## RABEPK Rab9 effector protein with kelch motifs, Gallus gallus

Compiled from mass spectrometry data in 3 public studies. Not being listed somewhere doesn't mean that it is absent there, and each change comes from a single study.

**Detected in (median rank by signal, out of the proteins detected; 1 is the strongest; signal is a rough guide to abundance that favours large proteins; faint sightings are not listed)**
brain [no. 2200 of 6300 (1 study)]
midbrain [no. 2500 of 5800 (1 study)]

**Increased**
day 6 vs day 1 of chondrogenic culture [chondrogenic micromass cultures from chicken embryonic limb bud chondroprogenitor cells]: 1.9-fold (n=3)